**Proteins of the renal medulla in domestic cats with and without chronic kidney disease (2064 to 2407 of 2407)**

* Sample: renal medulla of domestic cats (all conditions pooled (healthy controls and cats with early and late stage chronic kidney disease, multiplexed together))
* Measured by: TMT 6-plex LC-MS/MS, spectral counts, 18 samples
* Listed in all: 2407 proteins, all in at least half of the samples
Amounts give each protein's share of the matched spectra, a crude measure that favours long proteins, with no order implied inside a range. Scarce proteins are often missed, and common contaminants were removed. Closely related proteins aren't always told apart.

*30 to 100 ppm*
* A0A291NH85 Ig lambda variable
* A0ABI7VS31 Histone-lysine N-methyltransferase SETD7
* A0ABI7W6K6 Large ribosomal subunit protein uL23m
* A0ABI7W8T8 AP complex mu/sigma subunit domain-containing protein
* A0ABI7WH08 NmrA-like family domain-containing protein 1
* A0ABI7WNE9 Iron-sulfur cluster assembly 1 homolog, mitochondrial
* A0ABI7XQX2 Ig-like domain-containing protein
* A0ABI7YH77 Mitochondrial ribosomal protein L20
* A0ABI7YHF5 Mitochondrial ribosomal protein L39
* A0ABI7YXU5 Phosphatidylinositol 4-kinase type 2
* A0ABI7ZE74 Cathepsin H
* A0ABI7ZE89 glutathione transferase
* AASDHPPT L-aminoadipate-semialdehyde dehydrogenase-phosphopantetheinyl transferase [A0ABI7XSC1]
* ACAP2 Arf-GAP with coiled-coil, ANK repeat and PH domain-containing protein [A0ABI7Z269]
* ACSF3 Acyl-CoA synthetase family member 3 [A0ABI7WN92]
* ADI1 Acireductone dioxygenase [A0ABI7VQ95]
* AGFG1 ArfGAP with FG repeats 1 [A0ABI7Y3N0]
* AGL Glycogen debranching enzyme [A0ABI7YP35]
* AGO2 Protein argonaute-2 [A0ABI7WFL5]
* AKAP9 ELK domain-containing protein [A0ABI7WJN9]
* ALDH1B1 Aldehyde dehydrogenase domain-containing protein [A0ABI7WQ65]
* ALG2 Alpha-1,3/1,6-mannosyltransferase ALG2 [A0ABI7X5D8]
* ANO6 Anoctamin [A0ABI8AKQ5]
* AP2S1 AP-2 complex subunit sigma [A0ABI8AG82]
* AP3D1 AP-3 complex subunit delta domain-containing protein [A0ABI8AS10]
* ARFGAP3 ADP-ribosylation factor GTPase-activating protein 3 [A0ABI7Y6S8]
* ARFGEF1 ADP ribosylation factor guanine nucleotide exchange factor 1 [A0ABI7WET4]
* ARHGEF16 Rho guanine nucleotide exchange factor 16 [A0ABI7YJK4]
* ARL6IP1 RETREG1-3/ARL6IP-like N-terminal reticulon-homology domain-containing protein [A0ABI7XC92]
* ARMC1 Armadillo repeat-containing protein 1 [A0ABI7WBX9]
* ARNT2 Aryl hydrocarbon receptor nuclear translocator 2 [A0ABI7ZUE9]
* ART4 NAD(P)(+)--arginine ADP-ribosyltransferase [A0ABI7ZUT4]
* ASAP2 ArfGAP with SH3 domain, ankyrin repeat and PH domain 2 [A0ABI7VQ32]
* ASMTL Acetylserotonin O-methyltransferase like [A0ABI7VV43]
* ATP2A3 Calcium-transporting ATPase [A0ABI7ZM09]
* ATP5MC3 RAB2A, member RAS oncogene family [A0ABI7WCX2]
* BAG6 Large proline-rich protein BAG6 [A0ABI7ZFA7]
* BAK1 BCL2 antagonist/killer 1 [A0ABI7ZYD8]
* BCAR1 SH3 domain-containing protein [A0ABI7W590]
* BOLA3 BolA family member 3 [A0ABI7XCV1]
* C11orf97 FeS cluster biogenesis domain-containing protein [A0ABI7YHM3]
* C17orf75 Sensitization to ricin complex subunit 2 [A0ABI7XT14]
* C1orf50 DUF2452 domain-containing protein [A0ABI8AH80]
* CADM1 Cell adhesion molecule 1 [A0ABI7Y755]
* CAMK1 Protein kinase domain-containing protein [A0ABI7WXR8]
* CAP2 Adenylyl cyclase-associated protein [A0ABI7YY55]
* CAPN5 Calpain 5 [A0ABI7YAF7]
* CARHSP1 CSD domain-containing protein [A0ABI7WNV9]
* CASP3 Caspase-3 [Q8MJU1]
* CAVIN3 Caveolae associated protein 3 [A0ABI7YX38]
* CCS Superoxide dismutase copper chaperone [A0ABI8AS91]
* CD14 Monocyte differentiation antigen CD14 [A0ABI8A484]
* CD163 SRCR domain-containing protein [A0ABI7XY34]
* CD81 Tetraspanin [A0ABI7W5T5]
* CDC42BPB non-specific serine/threonine protein kinase [A0ABI7X6C2]
* CDS1 Phosphatidate cytidylyltransferase [A0ABI7ZXT1]
* CFHR5 Sushi domain-containing protein [A0ABI7W737]
* CHCHD4 CHCH domain-containing protein [A0ABI7XBE4]
* CLASP2 TOG domain-containing protein [A0ABI7WBB5]
* CLEC16A C-type lectin domain containing 16A [A0ABI7W9D2]
* CMAS N-acylneuraminate cytidylyltransferase [A0ABI7YXC5]
* COG4 Conserved oligomeric Golgi complex subunit 4 [A0ABI7WAH7]
* COG5 Conserved oligomeric Golgi complex subunit 5 [A0ABI7XAK5]
* COMTD1 Catechol-O-methyltransferase domain containing 1 [A0ABI7ZHH1]
* COQ6 Ubiquinone biosynthesis monooxygenase COQ6, mitochondrial [A0ABI8A7X2]
* CPB2 Peptidase M14 domain-containing protein [A0ABI7ZPC8]
* CPD Carboxypeptidase D [A0ABI8A8X7]
* CPOX coproporphyrinogen oxidase [A0ABI7XGG9]
* CPPED1 Serine/threonine-protein phosphatase CPPED1 [A0ABI7WIN5]
* CPSF6 Cleavage and polyadenylation specificity factor subunit 6 [A0ABI7WX50]
* CRELD1 protein disulfide-isomerase [A0ABI7WZ93]
* CTBP1 C-terminal binding protein 1 [A0ABI7VU69]
* CYP20A1 Cytochrome P450 family 20 subfamily A member 1 [A0ABI7ZVH4]
* CYP39A1 Cytochrome P450 family 39 subfamily A member 1 [A0ABI7YWN7]
* DAB1 PID domain-containing protein [A0ABI8A7A5]
* DBN1 ADF-H domain-containing protein [A0ABI7Y6Y9]
* DCTN4 Dynactin subunit 4 [A0ABI7YEC5]
* DCTN6 Dynactin subunit 6 [A0ABI7YLW6]
* DDX42 RNA helicase [A0ABI7X8T2]
* DDX46 Probable ATP-dependent RNA helicase DDX46 [A0ABI7ZQW6]
* DEK DEK-C domain-containing protein [A0ABI7Z891]
* DENND10 DENN domain containing 10 [A0ABI7WSL8]
* DHODH Dihydroorotate dehydrogenase (quinone), mitochondrial [A0ABI7WE79]
* DHX36 RNA helicase [A0ABI7WSS7]
* DIDO1 Death inducer-obliterator 1 [A0ABI7WEB2]
* DMAC2L Mitochondrial ATP synthase regulatory component factor B [A0ABI7WN93]
* DNAJA4 DnaJ heat shock protein family (Hsp40) member A4 [A0ABI7Z2N4]
* DNM3 dynamin GTPase [A0ABI7WCV6]
* DPY30 Protein dpy-30 homolog [A0ABI7WR68]
* DSP SH3 domain-containing protein [A0ABI7XPD1]
* DUSP3 Dual specificity protein phosphatase [A0ABI7YGV1]
* DYNLL1 Dynein light chain [A0ABI8A1F5]
* DYNLT3 Dynein light chain Tctex-type 3 [A0ABI7VVF4]
* ECSIT Evolutionarily conserved signaling intermediate in Toll pathway, mitochondrial [A0ABI7ZU16]
* EDC4 Enhancer of mRNA-decapping protein 4 [A0ABI7W8D3]
* EIF2B5 Translation initiation factor eIF2B subunit epsilon [A0ABI7ZZH3]
* EIF4EBP2 Eukaryotic translation initiation factor 4E binding protein 2 [A0ABI7YXI2]
* EMC1 ER membrane protein complex subunit 1 [A0ABI7ZPV3]
* EMC3 ER membrane protein complex subunit 3 [A0ABI7WZW1]
* EMC7 Endoplasmic reticulum membrane protein complex subunit 7 [A0ABI7YUI8]
* EMC8 MPN domain-containing protein [A0ABI7WGR1]
* EPS8L1 SH3 domain-containing protein [A0ABI8ARU6]
* ERMP1 Endoplasmic reticulum metallopeptidase 1 [A0ABI7WP20]
* ERO1A ERO1-like protein alpha [A0ABI7WGJ7]
* EXOC5 Exocyst complex component 5 [A0ABI7Y8L7]
* EXOC7 Exocyst complex component 7 [A0ABI7XY91]
* EXOC8 Exocyst complex component 8 [A0ABI7XLJ6]
* F5 F5/8 type C domain-containing protein [A0ABI7W9T0]
* FABP1 Fatty acid-binding protein, liver [A0ABI7W134]
* FAM107B Family with sequence similarity 107 member B [A0ABI7XW50]
* FAM98B Family with sequence similarity 98 member B [A0ABI7YTI6]
* FAXDC2 Fatty acid hydroxylase domain-containing protein [A0ABI7X008]
* FBXO6 F-box protein 6 [A0ABI8ALI5]
* FCHO2 F-BAR domain only protein 2 [A0ABI7YGA0]
* FKBP9 peptidylprolyl isomerase [A0ABI7WEB9]
* FLAD1 FAD synthase [A0ABI7YX31]
* FLNC Calponin-homology (CH) domain-containing protein [A0ABI7X0H7]
* FUBP3 K Homology domain-containing protein [A0ABI8APQ5]
* FXR1 RNA-binding protein FXR1 [A0ABI7Y9C6]
* GAK Cyclin G associated kinase [A0ABI7VUM1]
* GAPVD1 GTPase activating protein and VPS9 domains 1 [A0ABI7ZY76]
* GFER Sulfhydryl oxidase [A0ABI7W9Q8]
* GLB1 Beta-galactosidase [O19015]
* GLMP Glycosylated lysosomal membrane protein [A0ABI7XEX1]
* GLUL Glutamine synthetase [A0ABI7WDJ3]
* GMPPB mannose-1-phosphate guanylyltransferase [A0ABI7ZRE7]
* GMPS GMP synthase (glutamine-hydrolyzing) [A0ABI7WN16]
* GNAO1 Guanine nucleotide-binding protein G(o) subunit alpha [A0ABI7W0X8]
* GNMT Glycine N-methyltransferase [A0ABI8AG15]
* GNS N-acetylglucosamine-6-sulfatase [A0ABI7XYQ8]
* GOPC PDZ domain-containing protein [A0ABI7XD57]
* GPD2 Glycerol-3-phosphate dehydrogenase, mitochondrial [A0ABI7ZWU8]
* GRB2 Growth factor receptor bound protein 2 [A0ABI8AK61]
* GSK3A [tau protein] kinase [A0ABI7ZR49]
* GUK1 guanylate kinase [A0ABI7ZRL9]
* GYG1 glycogenin glucosyltransferase [A0ABI7YEY8]
* HCFC1 Fibronectin type-III domain-containing protein [A0ABI7VWJ8]
* HDDC2 5'-deoxynucleotidase HDDC2 [A0ABI7XGZ6]
* HDHD3 Haloacid dehalogenase-like hydrolase domain-containing protein 3 [A0ABI7XXH0]
* HDHD5 Haloacid dehalogenase like hydrolase domain containing 5 [A0ABI8A0P4]
* HM13 Histocompatibility minor 13 [A0ABI8AL70]
* HMGA1 High mobility group protein HMG-I/HMG-Y [A0ABI8AAX5]
* HS1BP3 PX domain-containing protein [A0ABI7X2Y6]
* IFIT5 Interferon induced protein with tetratricopeptide repeats 5 [A0ABI7WJU7]
* IGBP1 Immunoglobulin binding protein 1 [A0ABI7WS24]
* IK IK cytokine [A0ABI8AAY7]
* IRF2BPL Interferon regulatory factor 2 binding protein like [A0ABI7XSV7]
* ITGA3 Integrin subunit alpha 3 [A0ABI7Z194]
* ITM2B Integral membrane protein 2 [A0ABI7ZB15]
* LAMA5 Laminin subunit alpha 5 [A0ABI7WF80]
* LCMT1 Leucine carboxyl methyltransferase 1 [A0ABI7YAL4]
* LEMD2 LEM domain-containing protein [A0ABI7YTS9]
* LGMN Legumain [A0ABI7XKC3]
* LOC101088073 EGF-like domain-containing protein [A0ABI7Y5S2]
* LOC101090552 C2 domain-containing protein [A0ABI7WNX7]
* LOC101092550 glutathione transferase [A0ABI7XWY5]
* LOC101096765 FAM21/CAPZIP domain-containing protein [A0ABI7WTT3]
* LOC101099090 Tubulin gamma chain [M3WFJ4]
* LOC102901344 Arpin [A0ABI7YP83]
* LPCAT1 Lysophosphatidylcholine acyltransferase 1 [A0ABI7VPJ7]
* LPGAT1 Lysophosphatidylglycerol acyltransferase 1 [A0ABI7W739]
* LRRFIP2 Leucine-rich repeat flightless-interacting protein 2 [A0ABI7WS68]
* LSM4 U6 snRNA-associated Sm-like protein LSm4 [A0ABI7YM44]
* LSP1 Lymphocyte specific protein 1 [A0ABI7W3R6]
* MAB21L2 Mab-21 like 2 [A0ABI7ZKX5]
* MAN2C1 Mannosidase alpha class 2C member 1 [A0ABI7ZXG2]
* MARS2 Methionine--tRNA ligase, mitochondrial [A0ABI7YG06]
* MCM10 Protein MCM10 homolog [A0ABI7XKR3]
* MCTS1 PUA domain-containing protein [A0ABI7VVG5]
* MCU Calcium uniporter protein [A0ABI7YJ58]
* ME2 Malic enzyme [A0ABI7XCF1]
* METAP1 C6H2-type domain-containing protein [A0ABI7ZYM2]
* MIOX Inositol oxygenase [A0ABI7ZK32]
* MMS19 MMS19 nucleotide excision repair protein [A0ABI7Y4T0]
* MOGS Mannosyl-oligosaccharide glucosidase [A0ABI7Y258]
* MPI Mannose-6-phosphate isomerase [A0ABI8A0S1]
* MPP2 Membrane palmitoylated protein 2 [A0ABI7ZK92]
* MRPL14 Large ribosomal subunit protein uL14m [A0ABI7XNF8]
* MRPL15 Large ribosomal subunit protein uL15m [A0ABI7Y5R3]
* MRPL16 Large ribosomal subunit protein uL16m [A0ABI8AQ77]
* MRPL3 Large ribosomal subunit protein uL3m [A0ABI7ZCW4]
* MRPL37 Large ribosomal subunit protein mL37 [A0ABI7YJE5]
* MRPL47 Large ribosomal subunit protein uL29m [A0ABI7XWM6]
* MRPS31 Small ribosomal subunit protein mS31 [A0ABI7YPZ7]
* MYBBP1A MYB binding protein 1a [A0ABI8AC58]
* MYO1E Myosin IE [A0ABI7Y7P5]
* MYO1G Myosin IG [A0ABI7XAK1]
* NAA50 N-alpha-acetyltransferase 50 [A0ABI7XGN1]
* NAGLU N-acetyl-alpha-glucosaminidase [A0ABI7X4W2]
* NDUFB3 NADH dehydrogenase [ubiquinone] 1 beta subcomplex subunit 3 [A0ABI8A0X7]
* NDUFB4 NADH dehydrogenase [ubiquinone] 1 beta subcomplex subunit 4 [A0ABI7YHT9]
* NECAP1 Adaptin ear-binding coat-associated protein 1 [A0ABI7Y0W4]
* NECTIN2 Ig-like domain-containing protein [A0ABI7Y602]
* NEK9 non-specific serine/threonine protein kinase [A0ABI7YDG2]
* NELFCD Negative elongation factor complex member C/D [A0ABI7WAB9]
* NENF Cytochrome b5 heme-binding domain-containing protein [A0ABI7W6Z4]
* NLRX1 NLR family member X1 [A0ABI7XRU9]
* NMT1 Glycylpeptide N-tetradecanoyltransferase [A0ABI7WYW0]
* NPL N-acetylneuraminate lyase [A0ABI7WEC0]
* NRBP1 Protein kinase domain-containing protein [A0ABI7X4L4]
* NRDC Nardilysin convertase [A0ABI7Y192]
* NT5C3A 5'-nucleotidase [A0ABI8A2J0]
* NTPCR Nucleoside-triphosphatase, cancer-related [A0ABI7YAE4]
* NUDT12 NAD-capped RNA hydrolase NUDT12 [A0ABI7Z6I1]
* NUDT21 Cleavage and polyadenylation specificity factor subunit 5 [A0ABI7W0Y5]
* NUP54 Nucleoporin 54 [A0ABI7YRS0]
* OGA GH84 domain-containing protein [A0ABI7X6M0]
* OXA1L Membrane insertase YidC/Oxa/ALB C-terminal domain-containing protein [A0ABI7XJ16]
* PAIP1 MIF4G domain-containing protein [A0ABI7ZJK7]
* PAM16 Presequence translocase associated motor 16 [A0ABI7WI45]
* PAOX Amine oxidase domain-containing protein [A0ABI7X9X9]
* PATJ PATJ crumbs cell polarity complex component [A0ABI7ZVG1]
* PCDH1 Cadherin domain-containing protein [A0ABI8AH08]
* PCYT2 ethanolamine-phosphate cytidylyltransferase [A0ABI7YHN7]
* PDCL3 Phosducin-like protein 3 [A0ABI7W2U5]
* PDIA5 Thioredoxin domain-containing protein [A0ABI7XN70]
* PDZK1IP1 PDZK1-interacting protein 1 [A0ABI7YMN2]
* PEX19 Peroxisomal biogenesis factor 19 [A0ABI7WXI1]
* PEX5 Peroxisomal targeting signal 1 receptor [A0ABI7YWV8]
* PFAS phosphoribosylformylglycinamidine synthase [A0ABI8AJN8]
* PFDN5 Prefoldin subunit 5 [A0ABI7ZA29]
* PGP Glycerol-3-phosphate phosphatase [A0ABI7WIH8]
* PHYHD1 Phytanoyl-CoA dioxygenase domain-containing protein 1 [A0ABI8AJ49]
* PKLR Pyruvate kinase [A0ABI7WY60]
* PKN3 protein kinase C [A0ABI8AGP6]
* PKP4 Plakophilin 4 [A0ABI7YIQ3]
* PLEK Pleckstrin [A0ABI7Z0C4]
* PLEKHG3 Pleckstrin homology and RhoGEF domain containing G3 [A0ABI8A828]
* PLIN4 Perilipin 4 [A0ABI8ARC9]
* PLLP Plasmolipin [A0ABI7VYJ0]
* PNPLA6 Patatin like phospholipase domain containing 6 [A0ABI8AHU4]
* POLDIP2 ApaG domain-containing protein [A0ABI8A3A0]
* POLR1C DNA-directed RNA polymerases I and III subunit RPAC1 [A0ABI7ZC96]
* PPIL1 Peptidyl-prolyl cis-trans isomerase [A0ABI7Z254]
* PPP1R14B Protein phosphatase 1 regulatory subunit 14 [A0ABI8ANP7]
* PPP1R2 Protein phosphatase 1 regulatory inhibitor subunit 2 [A0ABI7Y4H5]
* PPP1R8 FHA domain-containing protein [A0ABI7YZV2]
* PPP2R5D Serine/threonine-protein phosphatase 2A 56 kDa regulatory subunit [A0ABI8AGV4]
* PPP2R5E Serine/threonine-protein phosphatase 2A 56 kDa regulatory subunit [A0ABI7ZHD1]
* PPP6C Serine/threonine-protein phosphatase [A0ABI7ZWS4]
* PPP6R1 Protein phosphatase 6 regulatory subunit 1 [A0ABI8AR28]
* PRKACB cAMP-dependent protein kinase [A0ABI7XLQ6]
* PRKCA Protein kinase C [A0ABI7X0T1]
* PRNP Major prion protein [O18754]
* PRPS1 Ribose-phosphate pyrophosphokinase 1 [A0ABI7YVU8]
* PRTFDC1 Hypoxanthine phosphoribosyltransferase [A0ABI7XGH4]
* PRUNE1 DHHA2 domain-containing protein [A0ABI8A2M2]
* PSMB3 Proteasome subunit beta [A0ABI7YQX7]
* PSPH Phosphoserine phosphatase [A0ABI7XMX9]
* PURA Purine rich element binding protein A [A0ABI7ZWW8]
* RANGAP1 Ran-GTPase activating protein 1 C-terminal domain-containing protein [A0ABI8AEX2]
* RARRES2 Retinoic acid receptor responder protein 2 [A0ABI8A8Y7]
* RASAL1 RAS protein activator like 1 [A0ABI7ZZK6]
* RBM45 RRM domain-containing protein [A0ABI7ZM93]
* RBM4B RNA binding motif protein 4B [A0ABI8ASJ1]
* RCC1 RCC1-like domain-containing protein [A0ABI7ZWZ1]
* RFX5 RFX-type winged-helix domain-containing protein [A0ABI7Z5I6]
* RHBG Ammonium transporter Rh type B [A0ABI7XDF3]
* RMDN2 Regulator of microtubule dynamics protein 2 [A0ABI7XH62]
* RMND1 DUF155 domain-containing protein [A0ABI7Y338]
* RNF114 RING-type E3 ubiquitin transferase [A0ABI7ZDF9]
* RNMT mRNA cap guanine-N(7) methyltransferase [A0ABI7WA39]
* ROCK2 Rho-associated protein kinase 2 [A0ABI7XUY4]
* RPE Ribulose-phosphate 3-epimerase [A0ABI7YQ01]
* SACM1L Phosphatidylinositol-3-phosphatase SAC1 [A0ABI8ALI2]
* SCARF2 EGF-like domain-containing protein [A0ABI8A530]
* SCRN3 Secernin 3 [A0ABI7ZBR8]
* SDF4 45 kDa calcium-binding protein [A0ABI7Z9B6]
* SERHL2 AB hydrolase-1 domain-containing protein [A0ABI7YL03]
* SERPINA3 Serpin domain-containing protein [A0ABI7Y170]
* SF3B6 RRM domain-containing protein [A0ABI7WY59]
* SFN 14-3-3 domain-containing protein [A0ABI8A695]
* SH3GLB2 BAR domain-containing protein [A0ABI8AJJ3]
* SIGIRR Single Ig and TIR domain containing [A0ABI7W4B1]
* SLC15A2 Solute carrier family 15 member 2 [A0ABI7YTD8]
* SLC16A4 Solute carrier family 16 member 4 [A0ABI7ZGA7]
* SLC22A2 Major facilitator superfamily (MFS) profile domain-containing protein [A0ABI7ZIT1]
* SLC23A1 Solute carrier family 23 member 1 [A0ABI7ZQD3]
* SLC26A2 STAS domain-containing protein [A0ABI7Z148]
* SLC44A1 Choline transporter-like protein [A0ABI7WSL5]
* SLIRP SRA stem-loop interacting RNA binding protein [A0ABI7XXB9]
* SLMAP FHA domain-containing protein [A0ABI7ZV68]
* SMCO3 Single-pass membrane protein with coiled-coil domains 3 [A0ABI7ZVH3]
* SNF8 Vacuolar-sorting protein SNF8 [A0ABI7ZM24]
* SNRNP70 5-formyltetrahydrofolate cyclo-ligase [A0ABI7ZH22]
* SPAG9 Sperm associated antigen 9 [A0ABI7Y9C1]
* SPNS2 Sodium/mannose cotransporter SLC5A10 [A0ABI7Y037]
* SPRYD4 B30.2/SPRY domain-containing protein [A0ABI7XBX6]
* SRGAP1 SLIT-ROBO Rho GTPase activating protein 1 [A0ABI7XCE2]
* SRP68 Signal recognition particle subunit SRP68 [A0ABI7XYM5]
* SRRM2 Spt5 C-terminal domain-containing protein [A0ABI7WIZ0]
* STAG2 Cohesin subunit SA [A0ABI7W2L4]
* STAM2 Signal transducing adaptor molecule 2 [A0ABI7XRA2]
* STRN3 Striatin N-terminal domain-containing protein [A0ABI7Z6W1]
* STX18 Syntaxin-18 [A0ABI8A0J2]
* STXBP1 Syntaxin binding protein 1 [A0ABI8ALC4]
* SUGT1 SGT1 homolog, MIS12 kinetochore complex assembly cochaperone [A0ABI7YR46]
* SYNM IF rod domain-containing protein [A0ABI7WH75]
* TBC1D5 Rab-GAP TBC domain-containing protein [A0ABI7YW13]
* TBCD Tubulin-specific chaperone D [A0ABI7WK70]
* TBRG4 FAST kinase domain-containing protein 4 [A0ABI7XE59]
* TERF2IP Telomeric repeat-binding factor 2-interacting protein 1 [A0ABI7W8C4]
* TFG PB1 domain-containing protein [A0ABI7X9T2]
* THBS2 Thrombospondin 2 [A0ABI7Y1H3]
* TIMM22 Mitochondrial import inner membrane translocase subunit TIM22 [A0ABI8ANQ7]
* TIPRL TIP41-like protein [A0ABI7WIT5]
* TM9SF1 Transmembrane 9 superfamily member [A0ABI8A220]
* TM9SF2 Transmembrane 9 superfamily member [A0ABI7WLH4]
* TM9SF4 Transmembrane 9 superfamily member [A0ABI7ZKG9]
* TMEM33 Transmembrane protein 33 [A0ABI7Y8E4]
* TMX3 protein disulfide-isomerase [A0ABI7X3V7]
* TNS3 Tensin 3 [A0ABI7X8N7]
* TOM1L1 Target of myb1 like 1 membrane trafficking protein [A0ABI7ZZ81]
* TOMM22 Mitochondrial import receptor subunit TOM22 homolog [A0ABI7YIF1]
* TPPP3 Tubulin polymerization-promoting protein family member 3 [A0ABI7W862]
* TRAPPC13 Trafficking protein particle complex subunit 13 [A0ABI7ZJT5]
* TRIM21 RING-type E3 ubiquitin transferase [A0ABI7ZPY1]
* TRIP10 Thyroid hormone receptor interactor 10 [A0ABI8ASS8]
* TRIP11 GRIP domain-containing protein [A0ABI7XTI3]
* TRIP6 LIM zinc-binding domain-containing protein [A0ABI7W8S2]
* TRIR Telomerase RNA component interacting RNase [A0ABI8AL23]
* TSPAN1 Tetraspanin [A0ABI8A6H9]
* TSPAN9 Tetraspanin 9 [A0ABI7ZIY1]
* TTN Titin [A0ABI8A553]
* TWF2 Toll-like receptor 9 [A0ABI8A3K9]
* UMPS Uridine 5'-monophosphate synthase [A0ABI7ZLM1]
* USP39 ubiquitinyl hydrolase 1 [A0ABI7W4D2]
* USP4 Ubiquitin carboxyl-terminal hydrolase [A0ABI7ZS86]
* VAC14 Protein VAC14 homolog [A0ABI7WB28]
* VPS13C Vacuolar protein sorting 13 homolog C [A0ABI7ZRU8]
* VPS26C VPS26 endosomal protein sorting factor C [A0ABI7Y4C7]
* VPS36 Vacuolar protein-sorting-associated protein 36 [A0ABI7Y0K7]
* WAS WASP actin nucleation promoting factor [A0ABI7W7Q1]
* WASHC1 WASH complex subunit 1 [A0ABI7Z118]
* WASHC3 WASH complex subunit 3 [A0ABI7XSU2]
* WASHC4 WASH complex subunit 4 [A0ABI7ZMX8]
* WDFY1 FYVE-type domain-containing protein [A0ABI7ZIZ5]
* WDR91 WD repeat-containing protein 91 [A0ABI7WWS7]
* XRCC5 X-ray repair cross-complementing protein 5 [A0ABI7YKN4]
* YARS1 Tyrosine--tRNA ligase [A0ABI8AN20]
* ZC3H15 Zinc finger CCCH domain-containing protein 15 [A0ABI7YJN7]
* ZFHX2 Zinc finger homeobox 2 [A0ABI7ZUG4]
* ZMPSTE24 CAAX prenyl protease [A0ABI8AC98]
* ZRANB2 Zinc finger Ran-binding domain-containing protein 2 [A0ABI7Y6X3]